# Proteome of whole wild-type mouse thymus (rows 1–284 of 7969)

Whole thymus from wild-type mice was cryo-pulverized and its proteins measured by label-free data-independent mass spectrometry. The thymus is where T cells develop: most of its cells are thymocytes, supported by a network of thymic epithelial cells, stromal cells and resident myeloid cells. The wild-type animals served as controls for mice lacking the Src-family kinases Lck or Fyn.

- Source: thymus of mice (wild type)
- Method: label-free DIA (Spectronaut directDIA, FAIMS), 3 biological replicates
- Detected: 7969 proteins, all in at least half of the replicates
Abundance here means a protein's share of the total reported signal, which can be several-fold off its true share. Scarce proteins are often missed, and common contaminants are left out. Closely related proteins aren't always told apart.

gene	description	amount (%)
H4c1	Histone H4	6.1
Hist1h2bp	Histone H2B type 1-P	3.9
H2ac4/H2ac6/H2ac7/…	Histone H2A type 1-B	2.7
Hbb-bs	Beta-globin	2.7
Actb	Actin, cytoplasmic 1	2.1
H1-3	Histone H1.3	1.6
Hba	Hemoglobin subunit alpha	1.5
Eef1a1	Elongation factor 1-alpha 1	1.4
Ppia	Peptidyl-prolyl cis-trans isomerase A	0.91
Gapdh	Glyceraldehyde-3-phosphate dehydrogenase	0.87
Krt8	Keratin, type II cytoskeletal 8	0.81
Alb	Albumin	0.73
Krt18	Keratin, type I cytoskeletal 18	0.63
H1-5	Histone H1.5	0.6
Hsp90ab1	Heat shock protein HSP 90-beta	0.57
Tuba1b	Tubulin alpha-1B chain	0.55
Tubb4b	Tubulin beta-4B chain	0.51
Ywhab	14-3-3 protein beta/alpha	0.49
Krt19	Keratin, type I cytoskeletal 19	0.46
Ldha	L-lactate dehydrogenase A chain	0.42
Hnrnpa2b1	Heterogeneous nuclear ribonucleoproteins A2/B1	0.41
Hnrnpa3	Heterogeneous nuclear ribonucleoprotein A3	0.4
H1-1	Histone H1.1	0.39
Hspa8	Heat shock cognate 71 kDa protein	0.36
Slc25a4	ADP/ATP translocase 1	0.35
Fabp5	Fatty acid-binding protein 5	0.35
Coro1a	Coronin-1A	0.34
Hnrnpu	Heterogeneous nuclear ribonucleoprotein U	0.34
Pfn1	Profilin-1	0.33
Cfl1	Cofilin-1	0.32
Ran	GTP-binding nuclear protein Ran	0.31
Rps27a	Ubiquitin-ribosomal protein eS31 fusion protein	0.3
H1-4	Histone H1.4	0.29
Pkm	Pyruvate kinase PKM	0.29
Atp5f1a	ATP synthase F(1) complex subunit alpha, mitochondrial	0.28
Ywhaz	14-3-3 protein zeta/delta	0.28
Prdx1	Peroxiredoxin-1	0.28
Hspa1b	Heat shock 70 kDa protein 1B	0.27
Hnrnpk	Heterogeneous nuclear ribonucleoprotein K	0.26
Pdia3	Protein disulfide-isomerase A3	0.26
Lcp1	Plastin-2	0.26
Ncl	Nucleolin	0.26
Hspe1	10 kDa heat shock protein, mitochondrial	0.25
Eef2	Elongation factor 2	0.24
Rps18	Small ribosomal subunit protein uS13	0.24
Rps9	Small ribosomal subunit protein uS4	0.23
Tpm3	Tropomyosin alpha-3 chain	0.23
Slc25a5	ADP/ATP translocase 2	0.22
Anxa5	Annexin A5	0.22
Sfpq	Splicing factor, proline- and glutamine-rich	0.22
Atp5f1b	ATP synthase F(1) complex catalytic subunit beta, mitochondrial	0.21
Tkt	Transketolase	0.21
Eif4a1	Eukaryotic initiation factor 4A-I	0.21
Thy1	Thy-1 membrane glycoprotein	0.21
Ywhae	14-3-3 protein epsilon	0.2
Rac1	Ras-related C3 botulinum toxin substrate 1	0.2
Hmgb2	High mobility group protein B2	0.2
Vim	Vimentin	0.19
Rpl27a	Large ribosomal subunit protein uL15	0.19
Mdh2	Malate dehydrogenase, mitochondrial	0.19
Ddx17	Probable ATP-dependent RNA helicase DDX17	0.19
Rdx	Radixin	0.19
Rps3a	Small ribosomal subunit protein eS1	0.19
Txn	Thioredoxin	0.18
Rpsa	Small ribosomal subunit protein uS2	0.18
Rpl6	Large ribosomal subunit protein eL6	0.18
Mdh1	Malate dehydrogenase, cytoplasmic	0.18
Rps3	Small ribosomal subunit protein uS3	0.17
Rpl18	Large ribosomal subunit protein eL18	0.17
Rps25	Small ribosomal subunit protein eS25	0.17
Rps16	Small ribosomal subunit protein uS9	0.17
Tubb5	Tubulin beta-5 chain	0.17
H3-5/H3-3a	Histone H3.3C	0.17
Rps13	Small ribosomal subunit protein uS15	0.17
Rpl8	Large ribosomal subunit protein uL2	0.17
Rpl4	Large ribosomal subunit protein uL4	0.16
Rps4l	40S ribosomal protein S4	0.16
Rack1	Small ribosomal subunit protein RACK1	0.16
Pcbp2	Poly(rC)-binding protein 2	0.16
Msn	Moesin	0.16
Npm1	Nucleophosmin	0.16
Eif5a	Eukaryotic translation initiation factor 5A-1	0.16
Anxa2	Annexin A2	0.16
Arhgdib	Rho GDP-dissociation inhibitor 2	0.16
Rpl36	Large ribosomal subunit protein eL36	0.16
Hspa5	Endoplasmic reticulum chaperone BiP	0.16
Hsp90aa1	Heat shock protein HSP 90-alpha	0.16
Anp32a	Acidic leucine-rich nuclear phosphoprotein 32 family member A	0.15
Macroh2a1	Core histone macro-H2A.1	0.15
Ddx39b	Spliceosome RNA helicase Ddx39b	0.15
Hnrnpa1	Heterogeneous nuclear ribonucleoprotein A1	0.15
H2az1/H2az2	Histone H2A.Z	0.15
Actn1	Alpha-actinin-1	0.15
Srsf1	Serine/arginine-rich splicing factor 1	0.15
Rpl10a	Large ribosomal subunit protein uL1	0.15
Sod1	Superoxide dismutase [Cu-Zn]	0.14
Vcp	Transitional endoplasmic reticulum ATPase	0.14
Set	Protein SET	0.14
Ptbp1	Polypyrimidine tract-binding protein 1	0.14
Rps20	Small ribosomal subunit protein uS10	0.14
Hsp90b1	Endoplasmin	0.14
Myh9	Myosin-9	0.14
Rps6	Small ribosomal subunit protein eS6	0.14
Lmnb1	Lamin-B1	0.13
Pcna	Proliferating cell nuclear antigen	0.13
Eftud2	116 kDa U5 small nuclear ribonucleoprotein component	0.13
Rps21	Small ribosomal subunit protein eS21	0.13
Rpl7a	Large ribosomal subunit protein eL8	0.13
Rpl7	Large ribosomal subunit protein uL30	0.13
Prdx2	Peroxiredoxin-2	0.13
Arf1	ADP-ribosylation factor 1	0.12
Nme2	Nucleoside diphosphate kinase B	0.12
Rpl13	Large ribosomal subunit protein eL13	0.12
Myl12b	Myosin regulatory light chain 12B	0.12
Fabp4	Fatty acid-binding protein, adipocyte	0.12
Hnrnpf	Heterogeneous nuclear ribonucleoprotein F	0.12
Rpl27	Large ribosomal subunit protein eL27	0.12
Hnrnph1	Heterogeneous nuclear ribonucleoprotein H	0.12
Clic1	Chloride intracellular channel protein 1	0.12
Myl6	Myosin light polypeptide 6	0.12
Eno1	Alpha-enolase	0.12
Rps10	Small ribosomal subunit protein eS10	0.12
Hspd1	60 kDa heat shock protein, mitochondrial	0.11
Rplp0	Large ribosomal subunit protein uL10	0.11
Rps2	Small ribosomal subunit protein uS5	0.11
Rps19	Small ribosomal subunit protein eS19	0.11
Rcc2	Protein RCC2	0.11
Pcbp1	Poly(rC)-binding protein 1	0.11
Pgk1	Phosphoglycerate kinase 1	0.11
Aldoa	Fructose-bisphosphate aldolase A	0.11
Lgals1	Galectin-1	0.11
Myh10	Myosin-10	0.11
Calr	Calreticulin	0.11
Rap1a	Ras-related protein Rap-1A	0.11
Rpl15	Large ribosomal subunit protein eL15	0.11
Eef1g	Elongation factor 1-gamma	0.11
Rpl10	Large ribosomal subunit protein uL16	0.11
Snrpd3	Small nuclear ribonucleoprotein Sm D3	0.11
Pebp1	Phosphatidylethanolamine-binding protein 1	0.11
Rpl14	Large ribosomal subunit protein eL14	0.11
Sub1	Activated RNA polymerase II transcriptional coactivator p15	0.11
Rps17	Small ribosomal subunit protein eS17	0.11
Hnrnpc	Heterogeneous nuclear ribonucleoproteins C1/C2	0.11
Rpl22	Large ribosomal subunit protein eL22	0.1
P06344	H-2 class II histocompatibility antigen, A-U beta chain	0.1
Cstb	Cystatin-B	0.1
Rpl24	Large ribosomal subunit protein eL24	0.1
Rps12	Small ribosomal subunit protein eS12	0.1
Rpl31	Large ribosomal subunit protein eL31	0.1
Got2	Aspartate aminotransferase, mitochondrial	0.1
Anp32e	Acidic leucine-rich nuclear phosphoprotein 32 family member E	0.1
Srsf7	Serine/arginine-rich splicing factor 7	0.1
Srsf2	Serine/arginine-rich splicing factor 2	0.099
Ube2n	Ubiquitin-conjugating enzyme E2 N	0.098
Tmpo	Lamina-associated polypeptide 2, isoforms alpha/zeta	0.098
Gdi2	Rab GDP dissociation inhibitor beta	0.097
Myo1d	Unconventional myosin-Id	0.097
Vdac1	Non-selective voltage-gated ion channel VDAC1	0.097
Fbl	rRNA 2'-O-methyltransferase fibrillarin	0.097
Vdac2	Non-selective voltage-gated ion channel VDAC2	0.096
Ddx3x	ATP-dependent RNA helicase DDX3X	0.095
Phgdh	D-3-phosphoglycerate dehydrogenase	0.095
Arpc4	Actin-related protein 2/3 complex subunit 4	0.095
Rps8	Small ribosomal subunit protein eS8	0.093
Ddx5	Probable ATP-dependent RNA helicase DDX5	0.093
Rpl23	Large ribosomal subunit protein uL14	0.092
H2ac21	Histone H2A type 2-B	0.092
Tpi1	Triosephosphate isomerase	0.091
Cct2	T-complex protein 1 subunit beta	0.091
Park7	Parkinson disease protein 7 homolog	0.091
Hnrnpl	Heterogeneous nuclear ribonucleoprotein L	0.09
Rplp2	Large ribosomal subunit protein P2	0.09
Srsf3	Serine/arginine-rich splicing factor 3	0.09
Nono	Non-POU domain-containing octamer-binding protein	0.089
Stip1	Stress-induced-phosphoprotein 1	0.089
Rpl11	Large ribosomal subunit protein uL5	0.089
Cct8	T-complex protein 1 subunit theta	0.088
Cct3	T-complex protein 1 subunit gamma	0.087
Eef1d	Elongation factor 1-delta	0.087
Hnrnpm	Heterogeneous nuclear ribonucleoprotein M	0.086
Hnrnpab	Heterogeneous nuclear ribonucleoprotein A/B	0.086
Akr1b1	Aldo-keto reductase family 1 member B1	0.086
Pa2g4	Proliferation-associated protein 2G4	0.085
Rps11	Small ribosomal subunit protein uS17	0.084
Cbr2	Carbonyl reductase [NADPH] 2	0.084
Anxa6	Annexin A6	0.084
Ctsd	Cathepsin D	0.084
Rpl30	Large ribosomal subunit protein eL30	0.083
Cotl1	Coactosin-like protein	0.083
Lbr	Delta(14)-sterol reductase LBR	0.083
Srsf4	Serine/arginine-rich splicing factor 4	0.081
Rpl17	Large ribosomal subunit protein uL22	0.081
Rpl35a	Large ribosomal subunit protein eL33	0.08
Cct4	T-complex protein 1 subunit delta	0.08
Rbbp4	Histone-binding protein RBBP4	0.08
Mtco2	Cytochrome c oxidase subunit 2	0.08
Rps15a	Small ribosomal subunit protein uS8	0.08
Pabpc1	Polyadenylate-binding protein 1	0.078
Tcp1	T-complex protein 1 subunit alpha	0.078
Psma7	Proteasome subunit alpha type-7	0.078
Rpl34	Large ribosomal subunit protein eL34	0.077
Ptprc	Receptor-type tyrosine-protein phosphatase C	0.077
Ywhaq	14-3-3 protein theta	0.077
Rps27l	Small ribosomal subunit protein eS27-like	0.076
Krt7	Keratin, type II cytoskeletal 7	0.076
Cbx3	Chromobox protein homolog 3	0.076
Ahcy	Adenosylhomocysteinase	0.075
Psmb2	Proteasome subunit beta type-2	0.075
Ywhah	14-3-3 protein eta	0.075
Ndufa4	Cytochrome c oxidase subunit NDUFA4	0.075
Cltc	Clathrin heavy chain 1	0.074
Hadhb	Trifunctional enzyme subunit beta, mitochondrial	0.074
Arpc3	Actin-related protein 2/3 complex subunit 3	0.074
Snrpb	Small nuclear ribonucleoprotein-associated protein B	0.074
Abracl	Costars family protein ABRACL	0.074
Cap1	Adenylyl cyclase-associated protein 1	0.074
Rpl12	Large ribosomal subunit protein uL11	0.074
Ldhb	L-lactate dehydrogenase B chain	0.074
Actr3	Actin-related protein 3	0.073
Ptges3	Prostaglandin E synthase 3	0.073
Rpl3	Large ribosomal subunit protein uL3	0.073
Dhx9	ATP-dependent RNA helicase A	0.072
Fus	RNA-binding protein FUS	0.072
Rps14	Small ribosomal subunit protein uS11	0.072
Shmt2	Serine hydroxymethyltransferase, mitochondrial	0.072
Rac2	Ras-related C3 botulinum toxin substrate 2	0.071
Arhgdia	Rho GDP-dissociation inhibitor 1	0.07
Ppp2r1a	Serine/threonine-protein phosphatase 2A 65 kDa regulatory subunit A alpha isoform	0.07
Eif4a3	Eukaryotic initiation factor 4A-III	0.07
Snrpd2	Small nuclear ribonucleoprotein Sm D2	0.07
Rab11b	Ras-related protein Rab-11B	0.07
Rps28	Small ribosomal subunit protein eS28	0.069
Hnrnpd	Heterogeneous nuclear ribonucleoprotein D0	0.069
Cct7	T-complex protein 1 subunit eta	0.069
Serpina1a	Alpha-1-antitrypsin 1-1	0.068
Taldo1	Transaldolase	0.068
Dpysl2	Dihydropyrimidinase-related protein 2	0.068
Gnb2	Guanine nucleotide-binding protein G(I)/G(S)/G(T) subunit beta-2	0.068
Psme1	Proteasome activator complex subunit 1	0.068
Satb1	DNA-binding protein SATB1	0.068
Ppib	Peptidyl-prolyl cis-trans isomerase B	0.067
Fubp1	Far upstream element-binding protein 1	0.066
Cct6a	T-complex protein 1 subunit zeta	0.066
Stmn2	Stathmin-2	0.066
Atic	Bifunctional purine biosynthesis protein ATIC	0.066
Ube2v1	Ubiquitin-conjugating enzyme E2 variant 1	0.066
Atp5f1c	ATP synthase F(1) complex subunit gamma, mitochondrial	0.066
Fau	Ubiquitin-like FUBI-ribosomal protein eS30 fusion protein	0.065
Gpi	Glucose-6-phosphate isomerase	0.065
Trim28	Transcription intermediary factor 1-beta	0.064
Rpl26	Large ribosomal subunit protein uL24	0.064
Wdr1	WD repeat-containing protein 1	0.063
Rpl9	Large ribosomal subunit protein uL6	0.062
Snrpe	Small nuclear ribonucleoprotein E	0.062
Psma1	Proteasome subunit alpha type-1	0.062
P4hb	Protein disulfide-isomerase	0.062
Aco2	Aconitate hydratase, mitochondrial	0.062
Banf1	Barrier-to-autointegration factor	0.062
St13	Hsc70-interacting protein	0.062
Septin7	Septin-7	0.061
Mcm5	DNA replication licensing factor MCM5	0.061
Hnrnpr	Heterogeneous nuclear ribonucleoprotein R	0.06
Slc25a3	Solute carrier family 25 member 3	0.06
Cox4i1	Cytochrome c oxidase subunit 4 isoform 1, mitochondrial	0.06
Atp5po	ATP synthase peripheral stalk subunit OSCP, mitochondrial	0.059
Psma4	Proteasome subunit alpha type-4	0.059
Uba1	Ubiquitin-like modifier-activating enzyme 1	0.058
Eef1b	Elongation factor 1-beta	0.058
Kpnb1	Importin subunit beta-1	0.058
Uqcrc1	Cytochrome b-c1 complex subunit 1, mitochondrial	0.058
Khsrp	Far upstream element-binding protein 2	0.058
Rpl5	Large ribosomal subunit protein uL18	0.058
Cs	Citrate synthase, mitochondrial	0.057
Flna	Filamin-A	0.057
Canx	Calnexin	0.057
Snrpd1	Small nuclear ribonucleoprotein Sm D1	0.057
Rpl36a	Large ribosomal subunit protein eL42	0.057
Gnai2	Guanine nucleotide-binding protein G(i) subunit alpha-2	0.056
Phb2	Prohibitin-2	0.056
Ssb	Lupus La protein homolog	0.056
Mcm2	DNA replication licensing factor MCM2	0.056
Dars1	Aspartate--tRNA ligase, cytoplasmic	0.055
Tpm3-rs7	Tropomyosin 3, related sequence 7	0.055
Atp5mf	ATP synthase F(0) complex subunit f, mitochondrial	0.055

Histones and the lymphocyte cytoskeletal proteins coronin-1A and plastin-2 rank high, consistent with a tissue rich in small, nucleus-rich thymocytes. Keratins 8, 18 and 19 mark the thymic epithelium, and hemoglobin and albumin most likely come from blood retained in the tissue. Keratins 8 and 18 and albumin outrank coronin-1A and plastin-2, so epithelium and blood contribute a large share of the signal, more than their share of cells would suggest.